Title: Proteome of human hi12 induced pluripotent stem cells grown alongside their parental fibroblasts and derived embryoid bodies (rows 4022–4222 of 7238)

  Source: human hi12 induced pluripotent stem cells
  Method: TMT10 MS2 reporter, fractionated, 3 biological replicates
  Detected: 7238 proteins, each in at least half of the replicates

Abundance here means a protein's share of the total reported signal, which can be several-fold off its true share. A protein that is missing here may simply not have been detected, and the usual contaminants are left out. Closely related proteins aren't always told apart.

{"Rank": 4022, "Gene": "CTDSPL2", "Description": "CTD small phosphatase-like protein 2", "Share (ppm)": 54}
{"Rank": 4023, "Gene": "PFKFB2", "Description": "6-phosphofructo-2-kinase/fructose-2,6-bisphosphatase 2", "Share (ppm)": 54}
{"Rank": 4024, "Gene": "AIDA", "Description": "Axin interactor, dorsalization-associated protein", "Share (ppm)": 54}
{"Rank": 4025, "Gene": "QDPR", "Description": "Dihydropteridine reductase", "Share (ppm)": 53}
{"Rank": 4026, "Gene": "EPB41L3", "Description": "Band 4.1-like protein 3", "Share (ppm)": 53}
{"Rank": 4027, "Gene": "PARVA", "Description": "Alpha-parvin", "Share (ppm)": 53}
{"Rank": 4028, "Gene": "BOLA2", "Description": "BolA-like protein 2", "Share (ppm)": 53}
{"Rank": 4029, "Gene": "ZIC5", "Description": "Zinc finger protein ZIC 5", "Share (ppm)": 53}
{"Rank": 4030, "Gene": "COLEC12", "Description": "Collectin-12", "Share (ppm)": 53}
{"Rank": 4031, "Gene": "ARFGEF2", "Description": "Brefeldin A-inhibited guanine nucleotide-exchange protein 2", "Share (ppm)": 53}
{"Rank": 4032, "Gene": "CFL2", "Description": "Cofilin-2", "Share (ppm)": 53}
{"Rank": 4033, "Gene": "NFASC", "Description": "Neurofascin", "Share (ppm)": 53}
{"Rank": 4034, "Gene": "ITGA7", "Description": "Integrin alpha-7", "Share (ppm)": 53}
{"Rank": 4035, "Gene": "PKD2", "Description": "Polycystin-2", "Share (ppm)": 53}
{"Rank": 4036, "Gene": "OSBPL11", "Description": "Oxysterol-binding protein-related protein 11", "Share (ppm)": 53}
{"Rank": 4037, "Gene": "RNPS1", "Description": "RNA-binding protein with serine-rich domain 1", "Share (ppm)": 53}
{"Rank": 4038, "Gene": "AK1", "Description": "Adenylate kinase isoenzyme 1", "Share (ppm)": 53}
{"Rank": 4039, "Gene": "NDUFB9", "Description": "NADH dehydrogenase [ubiquinone] 1 beta subcomplex subunit 9", "Share (ppm)": 53}
{"Rank": 4040, "Gene": "POLG", "Description": "DNA polymerase subunit gamma-1", "Share (ppm)": 53}
{"Rank": 4041, "Gene": "MTCH2", "Description": "Mitochondrial carrier homolog 2", "Share (ppm)": 53}
{"Rank": 4042, "Gene": "PSMB4", "Description": "Proteasome subunit beta type-4", "Share (ppm)": 53}
{"Rank": 4043, "Gene": "EPHA2", "Description": "Ephrin type-A receptor 2", "Share (ppm)": 53}
{"Rank": 4044, "Gene": "RCHY1", "Description": "RING finger and CHY zinc finger domain-containing protein 1", "Share (ppm)": 53}
{"Rank": 4045, "Gene": "HDAC7", "Description": "Histone deacetylase 7", "Share (ppm)": 53}
{"Rank": 4046, "Gene": "DMD", "Description": "Dystrophin", "Share (ppm)": 53}
{"Rank": 4047, "Gene": "TAF6L", "Description": "TAF6-like RNA polymerase II p300/CBP-associated factor-associated factor 65 kDa subunit 6L", "Share (ppm)": 53}
{"Rank": 4048, "Gene": "VPS16", "Description": "Vacuolar protein sorting-associated protein 16 homolog", "Share (ppm)": 53}
{"Rank": 4049, "Gene": "STX2", "Description": "Syntaxin-2", "Share (ppm)": 53}
{"Rank": 4050, "Gene": "ARMC1", "Description": "Armadillo repeat-containing protein 1", "Share (ppm)": 53}
{"Rank": 4051, "Gene": "SH3D19", "Description": "SH3 domain-containing protein 19", "Share (ppm)": 53}
{"Rank": 4052, "Gene": "CNOT4", "Description": "CCR4-NOT transcription complex subunit 4", "Share (ppm)": 53}
{"Rank": 4053, "Gene": "SBNO1", "Description": "Protein strawberry notch homolog 1", "Share (ppm)": 53}
{"Rank": 4054, "Gene": "DPY19L1", "Description": "Dpy-19 like C-mannosyltransferase 1", "Share (ppm)": 53}
{"Rank": 4055, "Gene": "BECN1", "Description": "Beclin-1", "Share (ppm)": 53}
{"Rank": 4056, "Gene": "MEAF6", "Description": "Chromatin modification-related protein MEAF6", "Share (ppm)": 53}
{"Rank": 4057, "Gene": "POMP", "Description": "Proteasome maturation protein", "Share (ppm)": 53}
{"Rank": 4058, "Gene": "COMT", "Description": "Catechol O-methyltransferase", "Share (ppm)": 53}
{"Rank": 4059, "Gene": "SULF1", "Description": "Extracellular sulfatase Sulf-1", "Share (ppm)": 53}
{"Rank": 4060, "Gene": "PAXBP1", "Description": "PAX3- and PAX7-binding protein 1", "Share (ppm)": 53}
{"Rank": 4061, "Gene": "RRAGA/RRAGB", "Description": "Ras-related GTP-binding protein A", "Share (ppm)": 53}
{"Rank": 4062, "Gene": "NT5C", "Description": "5'(3')-deoxyribonucleotidase, cytosolic type", "Share (ppm)": 52}
{"Rank": 4063, "Gene": "SH3BGRL3", "Description": "SH3 domain-binding glutamic acid-rich-like protein 3", "Share (ppm)": 52}
{"Rank": 4064, "Gene": "PNPLA6", "Description": "Patatin-like phospholipase domain-containing protein 6", "Share (ppm)": 52}
{"Rank": 4065, "Gene": "RAB24", "Description": "Ras-related protein Rab-24", "Share (ppm)": 52}
{"Rank": 4066, "Gene": "ELMO1", "Description": "Engulfment and cell motility protein 1", "Share (ppm)": 52}
{"Rank": 4067, "Gene": "SEMA6A", "Description": "Semaphorin-6A", "Share (ppm)": 52}
{"Rank": 4068, "Gene": "SPC25", "Description": "Kinetochore protein Spc25", "Share (ppm)": 52}
{"Rank": 4069, "Gene": "B4GAT1", "Description": "Beta-1,4-glucuronyltransferase 1", "Share (ppm)": 52}
{"Rank": 4070, "Gene": "FAM91A1", "Description": "Protein FAM91A1", "Share (ppm)": 52}
{"Rank": 4071, "Gene": "NFAT5", "Description": "Nuclear factor of activated T-cells 5", "Share (ppm)": 52}
{"Rank": 4072, "Gene": "ZNF512B", "Description": "Zinc finger protein 512B", "Share (ppm)": 52}
{"Rank": 4073, "Gene": "TRAPPC6B", "Description": "Trafficking protein particle complex subunit 6B", "Share (ppm)": 52}
{"Rank": 4074, "Gene": "TAF1C", "Description": "TATA box-binding protein-associated factor RNA polymerase I subunit C", "Share (ppm)": 52}
{"Rank": 4075, "Gene": "TWSG1", "Description": "Twisted gastrulation protein homolog 1", "Share (ppm)": 52}
{"Rank": 4076, "Gene": "GALE", "Description": "UDP-glucose 4-epimerase", "Share (ppm)": 52}
{"Rank": 4077, "Gene": "HERC5", "Description": "E3 ISG15--protein ligase HERC5", "Share (ppm)": 52}
{"Rank": 4078, "Gene": "HLA-C", "Description": "HLA class I histocompatibility antigen, C alpha chain", "Share (ppm)": 52}
{"Rank": 4079, "Gene": "TSR3", "Description": "18S rRNA aminocarboxypropyltransferase", "Share (ppm)": 52}
{"Rank": 4080, "Gene": "POLB", "Description": "DNA polymerase beta", "Share (ppm)": 52}
{"Rank": 4081, "Gene": "YTHDF1", "Description": "YTH domain-containing family protein 1", "Share (ppm)": 52}
{"Rank": 4082, "Gene": "GOLGA7", "Description": "Golgin subfamily A member 7", "Share (ppm)": 52}
{"Rank": 4083, "Gene": "MFF", "Description": "Mitochondrial fission factor", "Share (ppm)": 52}
{"Rank": 4084, "Gene": "FAM114A1", "Description": "Protein NOXP20", "Share (ppm)": 52}
{"Rank": 4085, "Gene": "ARAF", "Description": "Serine/threonine-protein kinase A-Raf", "Share (ppm)": 52}
{"Rank": 4086, "Gene": "MTMR6", "Description": "Phosphatidylinositol-3,5-bisphosphate 3-phosphatase MTMR6", "Share (ppm)": 52}
{"Rank": 4087, "Gene": "CYP20A1", "Description": "Cytochrome P450 20A1", "Share (ppm)": 52}
{"Rank": 4088, "Gene": "ORC6", "Description": "Origin recognition complex subunit 6", "Share (ppm)": 52}
{"Rank": 4089, "Gene": "STAT2", "Description": "Signal transducer and activator of transcription 2", "Share (ppm)": 52}
{"Rank": 4090, "Gene": "CMC4", "Description": "Cx9C motif-containing protein 4", "Share (ppm)": 52}
{"Rank": 4091, "Gene": "DSCC1", "Description": "Sister chromatid cohesion protein DCC1", "Share (ppm)": 52}
{"Rank": 4092, "Gene": "PPCS", "Description": "Phosphopantothenate--cysteine ligase", "Share (ppm)": 52}
{"Rank": 4093, "Gene": "GIT2", "Description": "ARF GTPase-activating protein GIT2", "Share (ppm)": 52}
{"Rank": 4094, "Gene": "HAUS4", "Description": "HAUS augmin-like complex subunit 4", "Share (ppm)": 52}
{"Rank": 4095, "Gene": "STK38", "Description": "Serine/threonine-protein kinase 38", "Share (ppm)": 52}
{"Rank": 4096, "Gene": "MED11", "Description": "Mediator of RNA polymerase II transcription subunit 11", "Share (ppm)": 52}
{"Rank": 4097, "Gene": "DNM3", "Description": "Dynamin-3", "Share (ppm)": 52}
{"Rank": 4098, "Gene": "TMCO3", "Description": "Transmembrane and coiled-coil domain-containing protein 3", "Share (ppm)": 52}
{"Rank": 4099, "Gene": "BUD23", "Description": "18S rRNA (guanine-N(7))-methyltransferase", "Share (ppm)": 51}
{"Rank": 4100, "Gene": "NEMP1", "Description": "Nuclear envelope integral membrane protein 1", "Share (ppm)": 51}
{"Rank": 4101, "Gene": "KHDC4", "Description": "KH homology domain-containing protein 4", "Share (ppm)": 51}
{"Rank": 4102, "Gene": "PHF21A", "Description": "PHD finger protein 21A", "Share (ppm)": 51}
{"Rank": 4103, "Gene": "MRRF", "Description": "Ribosome-recycling factor, mitochondrial", "Share (ppm)": 51}
{"Rank": 4104, "Gene": "LTBP1", "Description": "Latent-transforming growth factor beta-binding protein 1", "Share (ppm)": 51}
{"Rank": 4105, "Gene": "WDR55", "Description": "WD repeat-containing protein 55", "Share (ppm)": 51}
{"Rank": 4106, "Gene": "TCF25", "Description": "Ribosome quality control complex subunit TCF25", "Share (ppm)": 51}
{"Rank": 4107, "Gene": "COG3", "Description": "Conserved oligomeric Golgi complex subunit 3", "Share (ppm)": 51}
{"Rank": 4108, "Gene": "TMLHE", "Description": "Trimethyllysine dioxygenase, mitochondrial", "Share (ppm)": 51}
{"Rank": 4109, "Gene": "SLC30A1", "Description": "Proton-coupled zinc antiporter SLC30A1", "Share (ppm)": 51}
{"Rank": 4110, "Gene": "CADPS", "Description": "Calcium-dependent secretion activator 1", "Share (ppm)": 51}
{"Rank": 4111, "Gene": "PATZ1", "Description": "POZ-, AT hook-, and zinc finger-containing protein 1", "Share (ppm)": 51}
{"Rank": 4112, "Gene": "COPZ1", "Description": "Coatomer subunit zeta-1", "Share (ppm)": 51}
{"Rank": 4113, "Gene": "CDCP1", "Description": "CUB domain-containing protein 1", "Share (ppm)": 51}
{"Rank": 4114, "Gene": "PIKFYVE", "Description": "1-phosphatidylinositol 3-phosphate 5-kinase", "Share (ppm)": 51}
{"Rank": 4115, "Gene": "MYO19", "Description": "Unconventional myosin-XIX", "Share (ppm)": 51}
{"Rank": 4116, "Gene": "ARF6", "Description": "ADP-ribosylation factor 6", "Share (ppm)": 51}
{"Rank": 4117, "Gene": "RAB6B", "Description": "Ras-related protein Rab-6B", "Share (ppm)": 51}
{"Rank": 4118, "Gene": "NTAN1", "Description": "Protein N-terminal asparagine amidohydrolase", "Share (ppm)": 51}
{"Rank": 4119, "Gene": "RALGAPA1", "Description": "Ral GTPase-activating protein subunit alpha-1", "Share (ppm)": 51}
{"Rank": 4120, "Gene": "ZFHX3", "Description": "Zinc finger homeobox protein 3", "Share (ppm)": 51}
{"Rank": 4121, "Gene": "MEMO1", "Description": "Protein MEMO1", "Share (ppm)": 51}
{"Rank": 4122, "Gene": "TMEM106B", "Description": "Transmembrane protein 106B", "Share (ppm)": 51}
{"Rank": 4123, "Gene": "SMAD3", "Description": "Mothers against decapentaplegic homolog 3", "Share (ppm)": 51}
{"Rank": 4124, "Gene": "H2AC21", "Description": "Histone H2A type 2-B", "Share (ppm)": 51}
{"Rank": 4125, "Gene": "COQ8A", "Description": "Atypical kinase COQ8A, mitochondrial", "Share (ppm)": 51}
{"Rank": 4126, "Gene": "MSTO1", "Description": "Protein misato homolog 1", "Share (ppm)": 51}
{"Rank": 4127, "Gene": "AKT1", "Description": "RAC-alpha serine/threonine-protein kinase", "Share (ppm)": 51}
{"Rank": 4128, "Gene": "CNOT7", "Description": "CCR4-NOT transcription complex subunit 7", "Share (ppm)": 51}
{"Rank": 4129, "Gene": "SEPTIN6", "Description": "Septin-6", "Share (ppm)": 51}
{"Rank": 4130, "Gene": "TBP/TBPL2", "Description": "TATA-box-binding protein", "Share (ppm)": 51}
{"Rank": 4131, "Gene": "RPL22L1", "Description": "Ribosomal protein eL22-like", "Share (ppm)": 51}
{"Rank": 4132, "Gene": "EXOSC4", "Description": "Exosome complex component RRP41", "Share (ppm)": 51}
{"Rank": 4133, "Gene": "NIPSNAP2", "Description": "Protein NipSnap homolog 2", "Share (ppm)": 51}
{"Rank": 4134, "Gene": "TOLLIP", "Description": "Toll-interacting protein", "Share (ppm)": 51}
{"Rank": 4135, "Gene": "ALG2", "Description": "Alpha-1,3/1,6-mannosyltransferase ALG2", "Share (ppm)": 50}
{"Rank": 4136, "Gene": "NOTCH1", "Description": "Neurogenic locus notch homolog protein 1", "Share (ppm)": 50}
{"Rank": 4137, "Gene": "GPX8", "Description": "Probable glutathione peroxidase 8", "Share (ppm)": 50}
{"Rank": 4138, "Gene": "RAB23", "Description": "Ras-related protein Rab-23", "Share (ppm)": 50}
{"Rank": 4139, "Gene": "EEFSEC", "Description": "Selenocysteine-specific elongation factor", "Share (ppm)": 50}
{"Rank": 4140, "Gene": "RPS6KB1", "Description": "Ribosomal protein S6 kinase beta-1", "Share (ppm)": 50}
{"Rank": 4141, "Gene": "ZWINT", "Description": "Outer kinetochore KNL1 complex subunit ZWINT", "Share (ppm)": 50}
{"Rank": 4142, "Gene": "H2BC11", "Description": "Histone H2B type 1-J", "Share (ppm)": 50}
{"Rank": 4143, "Gene": "TRIM21", "Description": "E3 ubiquitin-protein ligase TRIM21", "Share (ppm)": 50}
{"Rank": 4144, "Gene": "LRRC8A", "Description": "Volume-regulated anion channel subunit LRRC8A", "Share (ppm)": 50}
{"Rank": 4145, "Gene": "STAT6", "Description": "Signal transducer and activator of transcription 6", "Share (ppm)": 50}
{"Rank": 4146, "Gene": "VPS18", "Description": "Vacuolar protein sorting-associated protein 18 homolog", "Share (ppm)": 50}
{"Rank": 4147, "Gene": "FECH", "Description": "Ferrochelatase, mitochondrial", "Share (ppm)": 50}
{"Rank": 4148, "Gene": "KAT14", "Description": "Cysteine-rich protein 2-binding protein", "Share (ppm)": 50}
{"Rank": 4149, "Gene": "RABL6", "Description": "Rab-like protein 6", "Share (ppm)": 50}
{"Rank": 4150, "Gene": "SAMD4B", "Description": "Protein Smaug homolog 2", "Share (ppm)": 50}
{"Rank": 4151, "Gene": "ATP5IF1", "Description": "ATPase inhibitor, mitochondrial", "Share (ppm)": 50}
{"Rank": 4152, "Gene": "GCSH", "Description": "Glycine cleavage system H protein, mitochondrial", "Share (ppm)": 50}
{"Rank": 4153, "Gene": "JCAD", "Description": "Junctional cadherin 5-associated protein", "Share (ppm)": 50}
{"Rank": 4154, "Gene": "ABR", "Description": "Active breakpoint cluster region-related protein", "Share (ppm)": 50}
{"Rank": 4155, "Gene": "LANCL2", "Description": "LanC-like protein 2", "Share (ppm)": 50}
{"Rank": 4156, "Gene": "DDR1", "Description": "Epithelial discoidin domain-containing receptor 1", "Share (ppm)": 50}
{"Rank": 4157, "Gene": "PSRC1", "Description": "Proline and serine rich coiled-coil 1", "Share (ppm)": 50}
{"Rank": 4158, "Gene": "MTHFR", "Description": "Methylenetetrahydrofolate reductase (NADPH)", "Share (ppm)": 50}
{"Rank": 4159, "Gene": "NXT1/NXT2", "Description": "NTF2-related export protein 1", "Share (ppm)": 50}
{"Rank": 4160, "Gene": "UBAC2", "Description": "Ubiquitin-associated domain-containing protein 2", "Share (ppm)": 50}
{"Rank": 4161, "Gene": "UFC1", "Description": "Ubiquitin-fold modifier-conjugating enzyme 1", "Share (ppm)": 50}
{"Rank": 4162, "Gene": "CNTNAP1", "Description": "Contactin-associated protein 1", "Share (ppm)": 50}
{"Rank": 4163, "Gene": "NDUFAF1", "Description": "Complex I intermediate-associated protein 30, mitochondrial", "Share (ppm)": 50}
{"Rank": 4164, "Gene": "DHRS1", "Description": "Dehydrogenase/reductase SDR family member 1", "Share (ppm)": 50}
{"Rank": 4165, "Gene": "TRIM65", "Description": "E3 ubiquitin-protein ligase TRIM65", "Share (ppm)": 50}
{"Rank": 4166, "Gene": "MTERF3", "Description": "Transcription termination factor 3, mitochondrial", "Share (ppm)": 50}
{"Rank": 4167, "Gene": "SORBS3", "Description": "Vinexin", "Share (ppm)": 50}
{"Rank": 4168, "Gene": "RUFY2", "Description": "RUN and FYVE domain-containing protein 2", "Share (ppm)": 50}
{"Rank": 4169, "Gene": "SUMF2", "Description": "Inactive C-alpha-formylglycine-generating enzyme 2", "Share (ppm)": 50}
{"Rank": 4170, "Gene": "DCXR", "Description": "L-xylulose reductase", "Share (ppm)": 49}
{"Rank": 4171, "Gene": "OXR1", "Description": "Oxidation resistance protein 1", "Share (ppm)": 49}
{"Rank": 4172, "Gene": "FIGNL1", "Description": "Fidgetin-like protein 1", "Share (ppm)": 49}
{"Rank": 4173, "Gene": "MLF2", "Description": "Myeloid leukemia factor 2", "Share (ppm)": 49}
{"Rank": 4174, "Gene": "STX12", "Description": "Syntaxin-12", "Share (ppm)": 49}
{"Rank": 4175, "Gene": "BRPF1", "Description": "Peregrin", "Share (ppm)": 49}
{"Rank": 4176, "Gene": "INTS2", "Description": "Integrator complex subunit 2", "Share (ppm)": 49}
{"Rank": 4177, "Gene": "FKBP7", "Description": "Peptidyl-prolyl cis-trans isomerase FKBP7", "Share (ppm)": 49}
{"Rank": 4178, "Gene": "SAPCD2", "Description": "Suppressor APC domain-containing protein 2", "Share (ppm)": 49}
{"Rank": 4179, "Gene": "TACC2", "Description": "Transforming acidic coiled-coil-containing protein 2", "Share (ppm)": 49}
{"Rank": 4180, "Gene": "TRO", "Description": "Trophinin", "Share (ppm)": 49}
{"Rank": 4181, "Gene": "POLR3E", "Description": "DNA-directed RNA polymerase III subunit RPC5", "Share (ppm)": 49}
{"Rank": 4182, "Gene": "GNAQ", "Description": "Guanine nucleotide-binding protein G(q) subunit alpha", "Share (ppm)": 49}
{"Rank": 4183, "Gene": "EXO1", "Description": "Exonuclease 1", "Share (ppm)": 49}
{"Rank": 4184, "Gene": "PCDHGC3", "Description": "Protocadherin gamma-C3", "Share (ppm)": 49}
{"Rank": 4185, "Gene": "GNB1L", "Description": "Guanine nucleotide-binding protein subunit beta-like protein 1", "Share (ppm)": 49}
{"Rank": 4186, "Gene": "SASS6", "Description": "Spindle assembly abnormal protein 6 homolog", "Share (ppm)": 49}
{"Rank": 4187, "Gene": "PIPOX", "Description": "Peroxisomal sarcosine oxidase", "Share (ppm)": 49}
{"Rank": 4188, "Gene": "HAUS5", "Description": "HAUS augmin-like complex subunit 5", "Share (ppm)": 49}
{"Rank": 4189, "Gene": "SLC38A9", "Description": "Neutral amino acid transporter 9", "Share (ppm)": 49}
{"Rank": 4190, "Gene": "CAMK2G", "Description": "Calcium/calmodulin-dependent protein kinase type II subunit gamma", "Share (ppm)": 49}
{"Rank": 4191, "Gene": "BPGM", "Description": "Bisphosphoglycerate mutase", "Share (ppm)": 49}
{"Rank": 4192, "Gene": "IQSEC1", "Description": "IQ motif and SEC7 domain-containing protein 1", "Share (ppm)": 49}
{"Rank": 4193, "Gene": "CCNT1", "Description": "Cyclin-T1", "Share (ppm)": 49}
{"Rank": 4194, "Gene": "PDCD6", "Description": "Programmed cell death protein 6", "Share (ppm)": 49}
{"Rank": 4195, "Gene": "NCOA2", "Description": "Nuclear receptor coactivator 2", "Share (ppm)": 49}
{"Rank": 4196, "Gene": "IMPDH1", "Description": "Inosine-5'-monophosphate dehydrogenase 1", "Share (ppm)": 49}
{"Rank": 4197, "Gene": "OTX2", "Description": "Homeobox protein OTX2", "Share (ppm)": 49}
{"Rank": 4198, "Gene": "LZIC", "Description": "Protein LZIC", "Share (ppm)": 49}
{"Rank": 4199, "Gene": "ZNF649", "Description": "Zinc finger protein 649", "Share (ppm)": 49}
{"Rank": 4200, "Gene": "KANSL2", "Description": "KAT8 regulatory NSL complex subunit 2", "Share (ppm)": 49}
{"Rank": 4201, "Gene": "RIN1", "Description": "Ras and Rab interactor 1", "Share (ppm)": 49}
{"Rank": 4202, "Gene": "AMOTL2", "Description": "Angiomotin-like protein 2", "Share (ppm)": 49}
{"Rank": 4203, "Gene": "CDCA5", "Description": "Sororin", "Share (ppm)": 49}
{"Rank": 4204, "Gene": "DENND4C", "Description": "DENN domain-containing protein 4C", "Share (ppm)": 49}
{"Rank": 4205, "Gene": "PPP1CB", "Description": "Serine/threonine-protein phosphatase PP1-beta catalytic subunit", "Share (ppm)": 49}
{"Rank": 4206, "Gene": "LYPLAL1", "Description": "Lysophospholipase-like protein 1", "Share (ppm)": 48}
{"Rank": 4207, "Gene": "MTMR10", "Description": "Myotubularin-related protein 10", "Share (ppm)": 48}
{"Rank": 4208, "Gene": "TMEM97", "Description": "Sigma intracellular receptor 2", "Share (ppm)": 48}
{"Rank": 4209, "Gene": "ADAM9", "Description": "Disintegrin and metalloproteinase domain-containing protein 9", "Share (ppm)": 48}
{"Rank": 4210, "Gene": "ABL1", "Description": "Tyrosine-protein kinase ABL1", "Share (ppm)": 48}
{"Rank": 4211, "Gene": "ZFP36L1", "Description": "mRNA decay activator protein ZFP36L1", "Share (ppm)": 48}
{"Rank": 4212, "Gene": "TMED4", "Description": "Transmembrane emp24 domain-containing protein 4", "Share (ppm)": 48}
{"Rank": 4213, "Gene": "ASAP1", "Description": "Arf-GAP with SH3 domain, ANK repeat and PH domain-containing protein 1", "Share (ppm)": 48}
{"Rank": 4214, "Gene": "SLX9", "Description": "Ribosome biogenesis protein SLX9 homolog", "Share (ppm)": 48}
{"Rank": 4215, "Gene": "TTF1", "Description": "Transcription termination factor 1", "Share (ppm)": 48}
{"Rank": 4216, "Gene": "CBFA2T2", "Description": "Protein CBFA2T2", "Share (ppm)": 48}
{"Rank": 4217, "Gene": "ICA1", "Description": "Islet cell autoantigen 1", "Share (ppm)": 48}
{"Rank": 4218, "Gene": "SCO1", "Description": "Protein SCO1 homolog, mitochondrial", "Share (ppm)": 48}
{"Rank": 4219, "Gene": "PLEKHG3", "Description": "Pleckstrin homology domain-containing family G member 3", "Share (ppm)": 48}
{"Rank": 4220, "Gene": "THOC3", "Description": "THO complex subunit 3", "Share (ppm)": 48}
{"Rank": 4221, "Gene": "C1orf174", "Description": "UPF0688 protein C1orf174", "Share (ppm)": 48}
{"Rank": 4222, "Gene": "TECPR2", "Description": "Tectonin beta-propeller repeat-containing protein 2", "Share (ppm)": 48}